# Proteins co-purifying with Myc-tagged full-length Stm1 versus a GFP control in baker's yeast

Stm1 is a yeast ribosome-associated protein that binds 80S ribosomes and is thought to hold them in an inactive, preserved state, in part by occupying the mRNA channel. Myc-tagged full-length Stm1 or a Myc-tagged GFP control was immunoprecipitated from Saccharomyces cerevisiae lysates. Cells were treated with cycloheximide, which stalls translation elongation, before lysis. Proteins enriched over the GFP control mark candidate Stm1 partners.

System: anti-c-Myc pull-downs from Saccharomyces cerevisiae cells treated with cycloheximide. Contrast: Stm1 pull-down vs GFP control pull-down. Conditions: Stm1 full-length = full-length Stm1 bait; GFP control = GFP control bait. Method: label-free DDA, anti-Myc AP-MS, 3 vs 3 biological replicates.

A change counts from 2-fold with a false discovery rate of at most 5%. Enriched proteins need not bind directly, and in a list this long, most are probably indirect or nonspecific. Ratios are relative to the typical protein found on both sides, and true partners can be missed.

Of 280 proteins compared, 123 were enriched.

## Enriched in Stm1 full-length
{"symbol": "STM1", "accession": "P39015", "name": "Suppressor protein STM1", "fold": "2000×", "consistent_replicates": "3/3"}
{"symbol": "RPL21A", "accession": "Q02753", "name": "Large ribosomal subunit protein eL21A", "fold": "67×", "consistent_replicates": "3/3"}
{"symbol": "RPL26B", "accession": "P53221", "name": "Large ribosomal subunit protein uL24B", "fold": "66×", "consistent_replicates": "3/3"}
{"symbol": "RPL14B", "accession": "P38754", "name": "Large ribosomal subunit protein eL14B", "fold": "61×", "consistent_replicates": "3/3"}
{"symbol": "RPL31A", "accession": "P0C2H8", "name": "Large ribosomal subunit protein eL31A", "fold": "55×", "consistent_replicates": "3/3"}
{"symbol": "RPL16A", "accession": "P26784", "name": "Large ribosomal subunit protein uL13A", "fold": "54×", "consistent_replicates": "3/3"}
{"symbol": "RPL24B", "accession": "P24000", "name": "Large ribosomal subunit protein eL24B", "fold": "53×", "consistent_replicates": "3/3"}
{"symbol": "RPL34A/RPL34B", "accession": "P87262", "name": "Large ribosomal subunit protein eL34A", "fold": "52×", "consistent_replicates": "3/3"}
{"symbol": "RPL43B/RPL43A", "accession": "P0CX26", "name": "Large ribosomal subunit protein eL43B", "fold": "50×", "consistent_replicates": "3/3"}
{"symbol": "RPL8B", "accession": "P29453", "name": "Large ribosomal subunit protein eL8B", "fold": "44×", "consistent_replicates": "3/3"}
{"symbol": "RPL37B", "accession": "P51402", "name": "Large ribosomal subunit protein eL37B", "fold": "40×", "consistent_replicates": "3/3"}
{"symbol": "RPL25", "accession": "P04456", "name": "Large ribosomal subunit protein uL23", "fold": "40×", "consistent_replicates": "3/3"}
{"symbol": "ASC1", "accession": "P38011", "name": "Small ribosomal subunit protein RACK1", "fold": "38×", "consistent_replicates": "3/3"}
{"symbol": "RPL16B", "accession": "P26785", "name": "Large ribosomal subunit protein uL13B", "fold": "38×", "consistent_replicates": "3/3"}
{"symbol": "RPL19B/RPL19A", "accession": "P0CX83", "name": "Large ribosomal subunit protein eL19", "fold": "35×", "consistent_replicates": "3/3"}
{"symbol": "RPL18B/RPL18A", "accession": "P0CX50", "name": "Large ribosomal subunit protein eL18B", "fold": "34×", "consistent_replicates": "3/3"}
{"symbol": "RPL28", "accession": "P02406", "name": "Large ribosomal subunit protein uL15", "fold": "33×", "consistent_replicates": "3/3"}
{"symbol": "RPL32", "accession": "P38061", "name": "Large ribosomal subunit protein eL32", "fold": "33×", "consistent_replicates": "3/3"}
{"symbol": "RPL5", "accession": "P26321", "name": "Large ribosomal subunit protein uL18", "fold": "32×", "consistent_replicates": "3/3"}
{"symbol": "RPL4A", "accession": "P10664", "name": "Large ribosomal subunit protein uL4A", "fold": "30×", "consistent_replicates": "3/3"}
{"symbol": "RPL23B/RPL23A", "accession": "P0CX42", "name": "Large ribosomal subunit protein uL14B", "fold": "29×", "consistent_replicates": "3/3"}
{"symbol": "RPL35B/RPL35A", "accession": "P0CX85", "name": "Large ribosomal subunit protein uL29B", "fold": "29×", "consistent_replicates": "3/3"}
{"symbol": "RPL6A", "accession": "Q02326", "name": "Large ribosomal subunit protein eL6A", "fold": "28×", "consistent_replicates": "3/3"}
{"symbol": "RPL2B/RPL2A", "accession": "P0CX46", "name": "Large ribosomal subunit protein uL2B", "fold": "27×", "consistent_replicates": "3/3"}
{"symbol": "RPS7B", "accession": "P48164", "name": "Small ribosomal subunit protein eS7B", "fold": "27×", "consistent_replicates": "3/3"}
{"symbol": "RPP2B", "accession": "P02400", "name": "Large ribosomal subunit protein P2B", "fold": "27×", "consistent_replicates": "3/3"}
{"symbol": "RPL27B/RPL27A", "accession": "P0C2H7", "name": "Large ribosomal subunit protein eL27B", "fold": "27×", "consistent_replicates": "3/3"}
{"symbol": "RPL13B/RPL13A", "accession": "P40212", "name": "Large ribosomal subunit protein eL13B", "fold": "26×", "consistent_replicates": "3/3"}
{"symbol": "RPL33B", "accession": "P41056", "name": "Large ribosomal subunit protein eL33B", "fold": "26×", "consistent_replicates": "3/3"}
{"symbol": "RPL3", "accession": "P14126", "name": "Large ribosomal subunit protein uL3", "fold": "26×", "consistent_replicates": "3/3"}
{"symbol": "RPL36B", "accession": "O14455", "name": "Large ribosomal subunit protein eL36B", "fold": "25×", "consistent_replicates": "3/3"}
{"symbol": "RPL38", "accession": "P49167", "name": "Large ribosomal subunit protein eL38", "fold": "25×", "consistent_replicates": "3/3"}
{"symbol": "RPL20B/RPL20A", "accession": "P0CX24", "name": "Large ribosomal subunit protein eL20B", "fold": "24×", "consistent_replicates": "3/3"}
{"symbol": "RPS1A", "accession": "P33442", "name": "Small ribosomal subunit protein eS1A", "fold": "24×", "consistent_replicates": "3/3"}
{"symbol": "RPS27B/RPS27A", "accession": "P38711", "name": "Small ribosomal subunit protein eS27B", "fold": "23×", "consistent_replicates": "3/3"}
{"symbol": "RPS7A", "accession": "P26786", "name": "Small ribosomal subunit protein eS7A", "fold": "23×", "consistent_replicates": "3/3"}
{"symbol": "RPS22B/RPS22A", "accession": "Q3E7Y3", "name": "Small ribosomal subunit protein uS8B", "fold": "22×", "consistent_replicates": "3/3"}
{"symbol": "RPL7A", "accession": "P05737", "name": "Large ribosomal subunit protein uL30A", "fold": "22×", "consistent_replicates": "3/3"}
{"symbol": "RPP0", "accession": "P05317", "name": "Large ribosomal subunit protein uL10", "fold": "22×", "consistent_replicates": "3/3"}
{"symbol": "RPL8A", "accession": "P17076", "name": "Large ribosomal subunit protein eL8A", "fold": "22×", "consistent_replicates": "3/3"}
{"symbol": "RPL9A", "accession": "P05738", "name": "Large ribosomal subunit protein uL6A", "fold": "22×", "consistent_replicates": "3/3"}
{"symbol": "RPL15A", "accession": "P05748", "name": "Large ribosomal subunit protein eL15A", "fold": "21×", "consistent_replicates": "3/3"}
{"symbol": "RPP2A", "accession": "P05319", "name": "Large ribosomal subunit protein P2A", "fold": "20×", "consistent_replicates": "3/3"}
{"symbol": "RPL10", "accession": "P41805", "name": "Large ribosomal subunit protein uL16", "fold": "20×", "consistent_replicates": "3/3"}
{"symbol": "RPL39", "accession": "P04650", "name": "Large ribosomal subunit protein eL39", "fold": "20×", "consistent_replicates": "3/3"}
{"symbol": "RPL17A", "accession": "P05740", "name": "Large ribosomal subunit protein uL22A", "fold": "20×", "consistent_replicates": "3/3"}
{"symbol": "RPS21B", "accession": "Q3E754", "name": "Small ribosomal subunit protein eS21B", "fold": "20×", "consistent_replicates": "3/3"}
{"symbol": "RPS12", "accession": "P48589", "name": "Small ribosomal subunit protein eS12", "fold": "20×", "consistent_replicates": "3/3"}
{"symbol": "RPL1B/RPL1A", "accession": "P0CX44", "name": "Large ribosomal subunit protein uL1B", "fold": "20×", "consistent_replicates": "3/3"}
{"symbol": "RPS10A/RPS10B", "accession": "Q08745", "name": "Small ribosomal subunit protein eS10A", "fold": "20×", "consistent_replicates": "3/3"}
{"symbol": "RPS25A/RPS25B", "accession": "Q3E792", "name": "Small ribosomal subunit protein eS25A", "fold": "20×", "consistent_replicates": "3/3"}
{"symbol": "RPS13", "accession": "P05756", "name": "Small ribosomal subunit protein uS15", "fold": "19×", "consistent_replicates": "3/3"}
{"symbol": "RPS24B/RPS24A", "accession": "P0CX32", "name": "Small ribosomal subunit protein eS24B", "fold": "19×", "consistent_replicates": "3/3"}
{"symbol": "RPS19B/RPS19A", "accession": "P07281", "name": "Small ribosomal subunit protein eS19B", "fold": "18×", "consistent_replicates": "3/3"}
{"symbol": "RPL11B/RPL11A", "accession": "Q3E757", "name": "Large ribosomal subunit protein uL5B", "fold": "18×", "consistent_replicates": "3/3"}
{"symbol": "RPS2", "accession": "P25443", "name": "Small ribosomal subunit protein uS5", "fold": "18×", "consistent_replicates": "3/3"}
{"symbol": "RPS16B/RPS16A", "accession": "P0CX52", "name": "Small ribosomal subunit protein uS9B", "fold": "18×", "consistent_replicates": "3/3"}
{"symbol": "RPS0B/RPS0A", "accession": "P46654", "name": "Small ribosomal subunit protein uS2B", "fold": "18×", "consistent_replicates": "3/3"}
{"symbol": "RPS9B", "accession": "P05755", "name": "Small ribosomal subunit protein uS4B", "fold": "17×", "consistent_replicates": "3/3"}
{"symbol": "RPS11B/RPS11A", "accession": "P0CX48", "name": "Small ribosomal subunit protein uS17B", "fold": "16×", "consistent_replicates": "3/3"}
{"symbol": "RPS18B/RPS18A", "accession": "P0CX56", "name": "Small ribosomal subunit protein uS13B", "fold": "16×", "consistent_replicates": "3/3"}
{"symbol": "RPS3", "accession": "P05750", "name": "Small ribosomal subunit protein uS3", "fold": "16×", "consistent_replicates": "3/3"}
{"symbol": "RPL12B/RPL12A", "accession": "P0CX54", "name": "Large ribosomal subunit protein uL11B", "fold": "15×", "consistent_replicates": "3/3"}
{"symbol": "RPS8B/RPS8A", "accession": "P0CX40", "name": "Small ribosomal subunit protein eS8B", "fold": "15×", "consistent_replicates": "3/3"}
{"symbol": "RPS5", "accession": "P26783", "name": "Small ribosomal subunit protein uS7", "fold": "15×", "consistent_replicates": "3/3"}
{"symbol": "RPS17B/RPS17A", "accession": "P14127", "name": "Small ribosomal subunit protein eS17B", "fold": "14×", "consistent_replicates": "3/3"}
{"symbol": "RPS6B/RPS6A", "accession": "P0CX38", "name": "Small ribosomal subunit protein eS6B", "fold": "14×", "consistent_replicates": "3/3"}
{"symbol": "RPS29B", "accession": "P41058", "name": "Small ribosomal subunit protein uS14B", "fold": "14×", "consistent_replicates": "3/3"}
{"symbol": "RPP1B", "accession": "P10622", "name": "Large ribosomal subunit protein P1B", "fold": "14×", "consistent_replicates": "3/3"}
{"symbol": "RPS1B", "accession": "P23248", "name": "Small ribosomal subunit protein eS1B", "fold": "13×", "consistent_replicates": "3/3"}
{"symbol": "RPS20", "accession": "P38701", "name": "Small ribosomal subunit protein uS10", "fold": "13×", "consistent_replicates": "3/3"}
{"symbol": "RPS28A/RPS28B", "accession": "Q3E7X9", "name": "Small ribosomal subunit protein eS28A", "fold": "13×", "consistent_replicates": "3/3"}
{"symbol": "RPS4B/RPS4A", "accession": "P0CX36", "name": "Small ribosomal subunit protein eS4B", "fold": "11×", "consistent_replicates": "3/3"}
{"symbol": "RPS14B/RPS14A", "accession": "P39516", "name": "Small ribosomal subunit protein uS11B", "fold": "11×", "consistent_replicates": "3/3"}
{"symbol": "RPS29A", "accession": "P41057", "name": "Small ribosomal subunit protein uS14A", "fold": "8.8×", "consistent_replicates": "3/3"}
{"symbol": "RPS23B/RPS23A", "accession": "P0CX30", "name": "Small ribosomal subunit protein uS12B", "fold": "8.7×", "consistent_replicates": "3/3"}
{"symbol": "RPS15", "accession": "Q01855", "name": "Small ribosomal subunit protein uS19", "fold": "8.4×", "consistent_replicates": "3/3"}
{"symbol": "RPL37A", "accession": "P49166", "name": "Large ribosomal subunit protein eL37A", "fold": "8×", "consistent_replicates": "3/3"}
{"symbol": "FUN12", "accession": "P39730", "name": "Eukaryotic translation initiation factor 5B", "fold": "7.8×", "consistent_replicates": "3/3"}
{"symbol": "ACC1", "accession": "Q00955", "name": "Acetyl-CoA carboxylase", "fold": "6.7×", "consistent_replicates": "3/3"}
{"symbol": "RPS31", "accession": "P05759", "name": "Ubiquitin-ribosomal protein eS31 fusion protein", "fold": "5.5×", "consistent_replicates": "3/3"}
{"symbol": "TRM1", "accession": "P15565", "name": "tRNA (guanine(26)-N(2))-dimethyltransferase, mitochondrial", "fold": "5.1×", "consistent_replicates": "3/3"}
{"symbol": "DBP2", "accession": "P24783", "name": "ATP-dependent RNA helicase DBP2", "fold": "4.3×", "consistent_replicates": "3/3"}
{"symbol": "FAS1", "accession": "P07149", "name": "Fatty acid synthase subunit beta", "fold": "3.9×", "consistent_replicates": "3/3"}
{"symbol": "ILV6", "accession": "P25605", "name": "Acetolactate synthase small subunit, mitochondrial", "fold": "3.7×", "consistent_replicates": "3/3"}
{"symbol": "POR1", "accession": "P04840", "name": "Non-selective voltage-gated ion channel 1", "fold": "2.7×", "consistent_replicates": "3/3"}
{"symbol": "SSE1", "accession": "P32589", "name": "Heat shock protein homolog SSE1", "fold": "2.7×", "consistent_replicates": "3/3"}
{"symbol": "CHC1", "accession": "P22137", "name": "Clathrin heavy chain", "fold": "2.6×", "consistent_replicates": "3/3"}
{"symbol": "SSB2", "accession": "P40150", "name": "Ribosome-associated molecular chaperone SSB2", "fold": "2.4×", "consistent_replicates": "3/3"}
{"symbol": "SSB1", "accession": "P11484", "name": "Ribosome-associated molecular chaperone SSB1", "fold": "2.4×", "consistent_replicates": "3/3"}
{"symbol": "RRP5", "accession": "Q05022", "name": "rRNA biogenesis protein RRP5", "fold": "2.3×", "consistent_replicates": "3/3"}
{"symbol": "CCT8", "accession": "P47079", "name": "T-complex protein 1 subunit theta", "fold": "2.2×", "consistent_replicates": "3/3"}

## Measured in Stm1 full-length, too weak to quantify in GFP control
{"gene": "RPL30", "accession": "P14120", "name": "Large ribosomal subunit protein eL30", "replicates_detected": "3/3"}
{"gene": "RPS26B/RPS26A", "accession": "P39939", "name": "Small ribosomal subunit protein eS26B", "replicates_detected": "3/3"}
{"gene": "RPP1A", "accession": "P05318", "name": "Large ribosomal subunit protein P1A", "replicates_detected": "3/3"}
{"gene": "RPL6B", "accession": "P05739", "name": "Large ribosomal subunit protein eL6B", "replicates_detected": "3/3"}
{"gene": "RPL42B/RPL42A", "accession": "P0CX28", "name": "Large ribosomal subunit protein eL42B", "replicates_detected": "3/3"}
{"gene": "RPL14A", "accession": "P36105", "name": "Large ribosomal subunit protein eL14A", "replicates_detected": "3/3"}
{"gene": "RPL24A", "accession": "P04449", "name": "Large ribosomal subunit protein eL24A", "replicates_detected": "3/3"}
{"gene": "RPL17B", "accession": "P46990", "name": "Large ribosomal subunit protein uL22B", "replicates_detected": "3/3"}
{"gene": "RPL40B/RPL40A", "accession": "P0CH09", "name": "Ubiquitin-ribosomal protein eL40B fusion protein", "replicates_detected": "3/3"}
{"gene": "MRT4", "accession": "P33201", "name": "Ribosome assembly factor MRT4", "replicates_detected": "3/3"}
{"gene": "RPL22A", "accession": "P05749", "name": "Large ribosomal subunit protein eL22A", "replicates_detected": "3/3"}
{"gene": "RPL4B", "accession": "P49626", "name": "Large ribosomal subunit protein uL4B", "replicates_detected": "3/3"}
{"gene": "RPS21A", "accession": "P0C0V8", "name": "Small ribosomal subunit protein eS21A", "replicates_detected": "3/3"}
{"gene": "RPL36A", "accession": "P05745", "name": "Large ribosomal subunit protein eL36A", "replicates_detected": "3/3"}
{"gene": "RPS30B/RPS30A", "accession": "P0CX34", "name": "Small ribosomal subunit protein eS30B", "replicates_detected": "3/3"}
{"gene": "QNS1", "accession": "P38795", "name": "Glutamine-dependent NAD(+) synthetase", "replicates_detected": "3/3"}
{"gene": "RPL9B", "accession": "P51401", "name": "Large ribosomal subunit protein uL6B", "replicates_detected": "3/3"}
{"gene": "NMD3", "accession": "P38861", "name": "60S ribosomal export protein NMD3", "replicates_detected": "3/3"}
{"gene": "MDN1", "accession": "Q12019", "name": "Midasin", "replicates_detected": "3/3"}
{"gene": "HTA2/HTA1", "accession": "P04912", "name": "Histone H2A.2", "replicates_detected": "3/3"}
{"gene": "SSH1", "accession": "P38353", "name": "Sec sixty-one protein homolog", "replicates_detected": "3/3"}
{"gene": "PRT1", "accession": "P06103", "name": "Eukaryotic translation initiation factor 3 subunit B", "replicates_detected": "3/3"}
{"gene": "VPH1", "accession": "P32563", "name": "V-type proton ATPase subunit a, vacuolar isoform", "replicates_detected": "3/3"}
{"gene": "CLU1", "accession": "Q03690", "name": "Clustered mitochondria protein 1", "replicates_detected": "3/3"}
{"gene": "MAK16", "accession": "P10962", "name": "Protein MAK16", "replicates_detected": "3/3"}
{"gene": "XRN1", "accession": "P22147", "name": "5'-3' exoribonuclease 1", "replicates_detected": "3/3"}
{"gene": "CBR1", "accession": "P38626", "name": "NADH-cytochrome b5 reductase 1", "replicates_detected": "3/3"}
{"gene": "SCP160", "accession": "P06105", "name": "Protein SCP160", "replicates_detected": "3/3"}
{"gene": "NOG2", "accession": "P53742", "name": "Nucleolar GTP-binding protein 2", "replicates_detected": "3/3"}
{"gene": "ARC1", "accession": "P46672", "name": "tRNA-aminoacylation cofactor ARC1", "replicates_detected": "3/3"}
{"gene": "ECM33", "accession": "P38248", "name": "Cell wall protein ECM33", "replicates_detected": "3/3"}

The enriched set is dominated by large-subunit ribosomal proteins, with fewer small-subunit proteins, the small-subunit protein RACK1 (ASC1), the initiation factor eIF5B (FUN12) and the 60S assembly factors MRT4 and NOG2. Because ribosomes are abundant and often stick to beads, the strength of the enrichment over the control matters more than presence alone.